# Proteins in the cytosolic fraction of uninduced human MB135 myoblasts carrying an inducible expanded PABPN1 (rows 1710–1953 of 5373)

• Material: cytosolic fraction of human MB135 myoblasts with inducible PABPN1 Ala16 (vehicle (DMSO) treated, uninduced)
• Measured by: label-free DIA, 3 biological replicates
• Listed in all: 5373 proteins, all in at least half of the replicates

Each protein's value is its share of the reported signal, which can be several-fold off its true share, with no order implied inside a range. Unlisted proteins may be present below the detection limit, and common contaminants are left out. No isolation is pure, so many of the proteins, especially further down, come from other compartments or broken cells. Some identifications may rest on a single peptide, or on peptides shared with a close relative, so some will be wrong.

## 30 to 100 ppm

| gene name | annotated in |
| --- | --- |
| ABCF2 |  |
| ACAA1 | peroxisome |
| ACAT2 | cytoplasm and cytosol |
| ACOX1 | peroxisome |
| ADA | cell membrane and cell junction |
| ADK | nucleus and cytoplasm |
| ADSL |  |
| ALDH4A1 | mitochondrion |
| ALYREF | nucleus and cytoplasm |
| ANTXR2 | cell membrane and endoplasmic reticulum |
| AP1G1 | Golgi and cytoplasmic vesicle |
| ARFGAP3 | cytoplasm and Golgi |
| ARHGAP17 | membrane and cytoplasm |
| ARHGEF40 | cytoplasm |
| ARHGEF6 | cell projection and lamellipodium |
| ARL6IP1 | endomembrane system and endoplasmic reticulum |
| ASCC3 | nucleus and cytoplasm |
| ATAD3A | mitochondrion |
| ATG3 | cytoplasm |
| ATG7 | cytoplasm and preautophagosomal structure |
| ATP4A | apical cell membrane |
| ATP6V1C1 | cytoplasmic vesicle and secretory vesicle |
| BCKDHB | mitochondrion |
| BCL2L13 | mitochondrion and nucleus |
| BTF3 | cytoplasm and nucleus |
| BTF3L4 |  |
| CASP3 | cytoplasm |
| CAV2 | nucleus and cytoplasm |
| CCN1 | secreted |
| CDC42EP3 | endomembrane system and cytoplasm |
| CDK5 | cytoplasm and nucleus |
| CDK5RAP3 | endoplasmic reticulum and cytoplasm |
| CDV3 | cytoplasm |
| CERS6 | endoplasmic reticulum |
| CHMP2A | late endosome membrane and nucleus |
| CHMP6 | endomembrane system and endosome membrane |
| CHN1 |  |
| CIAPIN1 | cytoplasm and nucleus |
| CLINT1 | cytoplasm and perinuclear region |
| CLNS1A | cytoplasm and cytosol |
| COL6A1 | secreted and extracellular space |
| CPSF7 | nucleus and cytoplasm |
| CSNK2A1 | nucleus |
| CTDP1 | nucleus and cytoplasm |
| CUL2 | nucleus |
| CYB5A | endoplasmic reticulum and microsome membrane |
| DDX42 | cytoplasm and nucleus |
| DERA | cytoplasm and cytoplasmic granule |
| DIABLO | mitochondrion and cytoplasm |
| DNAJA2 | membrane |
| DNAJA3 | mitochondrion and cytoplasm |
| DNAJC3 | endoplasmic reticulum |
| DNAJC7 | cytoplasm and nucleus |
| DRG2 | nucleus and cytoplasm |
| DTD1 | nucleus and cytoplasm |
| DUSP23 | cytoplasm and cytosol |
| DUSP3 | nucleus and cytoplasm |
| DYNLT1 | Golgi and cytoplasm |
| EIF2A |  |
| ELMOD2 |  |
| ELOVL5 | endoplasmic reticulum and cell projection |
| EOGT | endoplasmic reticulum |
| EPB41L2 | cytoplasm and cytoskeleton |
| ERAP1 | endoplasmic reticulum |
| EXOC3 | cytoplasm and perinuclear region |
| FAF1 | nucleus |
| FAH |  |
| FAM25A/FAM25C/FAM25G |  |
| FAM98A |  |
| FITM1 | endoplasmic reticulum |
| FKBP7 | endoplasmic reticulum |
| FNDC3B | membrane |
| FUCA1 | lysosome |
| FUNDC2 | mitochondrion and nucleus |
| FXR2 | cytoplasm and cytoplasmic ribonucleoprotein granule |
| GAMT |  |
| GBP1 | cytoplasmic vesicle membrane and Golgi |
| GFM1 | mitochondrion |
| GFUS |  |
| GIGYF2 |  |
| GOLPH3 | Golgi and mitochondrion |
| GPC1 | cell membrane and endosome |
| GSDME | cell membrane and cytoplasm |
| GTF2I | cytoplasm and nucleus |
| H1-10 | nucleus and chromosome |
| H2BC18/H2BC9 | nucleus and chromosome |
| HAGH | mitochondrion and cytoplasm |
| HAT1 | nucleus and mitochondrion |
| HDGFL2 | nucleus and cytoplasm |
| HEXA | lysosome |
| HK2 | mitochondrion and cytoplasm |
| HMOX1 | endoplasmic reticulum |
| HNRNPA0 | nucleus |
| HNRNPH3 | nucleus |
| HNRNPL | nucleus and nucleoplasm |
| HOOK3 | cytoplasm and cytoskeleton |
| HSPG2 | secreted and extracellular space |
| IGF2BP3/IGF2BP1/IGF2BP2 | nucleus and cytoplasm |
| IPO4 | cytoplasm and nucleus |
| IRGQ | lysosome and cytoplasmic vesicle |
| IST1 | cytoplasmic vesicle and cytoplasm |
| ITGA10 | membrane |
| KGD4 | mitochondrion |
| L3HYPDH |  |
| LAMC1 | secreted and extracellular space |
| LLGL1 | early endosome membrane and Golgi |
| LRRC57 | membrane |
| LSG1 | cytoplasm and endoplasmic reticulum |
| LSM4 | nucleus |
| LUZP1 | cytoplasm and cytoskeleton |
| MAP2K4 | cytoplasm and nucleus |
| MAP4K4 | cytoplasm |
| MCMBP | nucleus |
| METAP2 | cytoplasm |
| MGST3 | mitochondrion |
| MICAL2 | nucleus and cytoplasm |
| MMS19 | nucleus and cytoplasm |
| MMUT | mitochondrion and cytoplasm |
| MRE11 | nucleus and chromosome |
| MRPL17 | mitochondrion |
| MRPL22 | mitochondrion |
| MRPL24 | mitochondrion |
| MRPL4 | mitochondrion |
| MRPL40 | mitochondrion |
| MRPL50 | mitochondrion |
| MRPS6 | mitochondrion |
| MTSS2 | cytoplasm and cell projection |
| MYH10 | cell projection and lamellipodium |
| MYL11 |  |
| MYLK | cytoplasm and cell projection |
| NAA50 | cytoplasm and nucleus |
| NDUFA10 | mitochondrion |
| NDUFA12 | mitochondrion |
| NDUFA5 | mitochondrion |
| NDUFA7 | mitochondrion |
| NDUFB5 | mitochondrion |
| NDUFB6 | mitochondrion |
| NDUFV1 | mitochondrion |
| NEK9 | cytoplasm and nucleus |
| NIPSNAP1 | mitochondrion |
| NUDT1 | cytoplasm and cytosol |
| NUDT3 | cytoplasm and nucleus |
| OSTF1 | cytoplasm |
| P3H3 | endoplasmic reticulum |
| PABPN1 | nucleus and cytoplasm |
| PAK2 | cytoplasm and nucleus |
| PDCD10 | cytoplasm and Golgi |
| PDPR | mitochondrion |
| PGM3 |  |
| PGP |  |
| PLAA | nucleus and cytoplasm |
| PLCG1 | cell projection and lamellipodium |
| POFUT2 | endoplasmic reticulum and Golgi |
| POGZ | nucleus and chromosome |
| POLR2H | nucleus and nucleolus |
| PORCN | endoplasmic reticulum |
| PPIL1 | nucleus |
| PPM1A | nucleus and cytoplasm |
| PPOX | mitochondrion |
| PPP4C | cytoplasm and nucleus |
| PPP5C | nucleus and cytoplasm |
| PPP6R3 | cytoplasm and nucleus |
| PRKACA | cytoplasm and cell membrane |
| PRKAG1/PRKAG2 |  |
| PRRC2C | cytoplasm and stress granule |
| PRUNE2 | cytoplasm |
| PSMF1 | cytoplasm and endoplasmic reticulum |
| PTGR1 | cytoplasm |
| PURA | nucleus |
| QNG1 |  |
| RAB29/RAB32 | cell membrane and cytoplasm |
| RAB31/RAB22A | Golgi and early endosome |
| RABL3 |  |
| RBBP9 |  |
| RBMS1 | nucleus |
| RDH13 | mitochondrion |
| RETREG3 | endoplasmic reticulum |
| RETSAT | endoplasmic reticulum |
| REXO2 | mitochondrion and cytoplasm |
| RFT1 | endoplasmic reticulum |
| RPUSD2 |  |
| RWDD1 |  |
| SARNP | nucleus |
| SART3 | nucleus and nucleoplasm |
| SCRN2 |  |
| SEC14L2 | cytoplasm and nucleus |
| SEC16A | endoplasmic reticulum and Golgi |
| SEC24A | cytoplasmic vesicle and copii-coated vesicle membrane |
| SELENBP1 | nucleus and cytoplasm |
| SEPTIN8/SEPTIN11/SEPTIN10 | cytoplasm and cytoskeleton |
| SF3A1 | nucleus |
| SF3B1 | nucleus |
| SF3B2 | nucleus |
| SHC1 | cytoplasm and cell junction |
| SHMT1/SHMT2 | cytoplasm |
| SKIC2 | nucleus and cytoplasm |
| SLAIN2 | cytoplasm and cytoskeleton |
| SLC1A5 | cell membrane and melanosome |
| SMARCA2/SMARCA4 | nucleus |
| SNRPD1 | cytoplasm and cytosol |
| SNRPGP15/SNRPG | nucleus |
| SNX17 | cytoplasm and early endosome |
| SORD | mitochondrion and cell projection |
| SPAG9 | cytoplasm and perinuclear region |
| SPATS2 | cytoplasm |
| SRCAP | nucleus |
| SRP19 | cytoplasm and nucleus |
| SRPRA | endoplasmic reticulum |
| SRRT | nucleus and nucleoplasm |
| SRSF5 | nucleus |
| STAU1 | cytoplasm and rough endoplasmic reticulum |
| STEAP3 | endosome membrane |
| STOM | cell membrane and cytoplasm |
| STUB1 | cytoplasm and nucleus |
| STXBP3 | cytoplasm and cytosol |
| SYNJ2BP | mitochondrion |
| TACC1 | cytoplasm and nucleus |
| TBCD | cell junction and tight junction |
| TFG | endoplasmic reticulum |
| TGOLN2 | cell membrane and Golgi |
| TIMM50 | mitochondrion and nucleus |
| TIMP1 | secreted |
| TKFC |  |
| TMBIM1 | membrane and lysosome |
| TMEM245 | membrane |
| TMEM33 | endoplasmic reticulum and melanosome |
| TMEM41B | endoplasmic reticulum and endomembrane system |
| TMEM87A | cell membrane and Golgi |
| TMX2 | endoplasmic reticulum and mitochondrion |
| TOP1 | nucleus and nucleolus |
| TRAPPC3 | Golgi and endoplasmic reticulum |
| TRAPPC4 | postsynaptic cell membrane and Golgi |
| TRIM56 | cytoplasm |
| TRIO | cytoplasm and cell projection |
| TRIP13 |  |
| TRMT112 | nucleus and nucleoplasm |
| TSR1 | nucleus and nucleolus |
| TWF1 | cytoplasm and cytoskeleton |
| UBA5 | cytoplasm and nucleus |
| UBE2Z | cytoplasm and nucleus |
| UBE3A | cytoplasm and nucleus |
| UBR4 | cytoplasm and cytoskeleton |
| UBXN6 | cytoplasm and cytosol |
| XRN2 | nucleus and nucleolus |